Title: Vitis vinifera VIT_18s0001g14360 Tubulin beta chain

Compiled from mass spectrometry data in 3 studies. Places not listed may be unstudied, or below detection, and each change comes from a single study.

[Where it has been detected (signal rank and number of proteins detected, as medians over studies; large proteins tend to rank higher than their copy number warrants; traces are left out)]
  berry skin (Vitis vinifera with Vitis berlandieri with Vitis riparia) — #630 of 1000 (1 study)
  young leaf — #1200 of 2400 (1 study)
  leaf petiole — #1500 of 3900 (1 study)
  leaf petiole (Vitis vinifera with Grapevine red blotch virus) — #1700 of 4000 (1 study)
  young leaf (Vitis vinifera with Grapevine red blotch virus) — #1400 of 2400 (1 study)
  leaf (Vitis vinifera with Grapevine red blotch virus) — #2100 of 3000 (1 study)

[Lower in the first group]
  post-veraison vs pre-veraison — berry mesocarp of Niagara Rosada grapevine — 1.7-fold (n=3)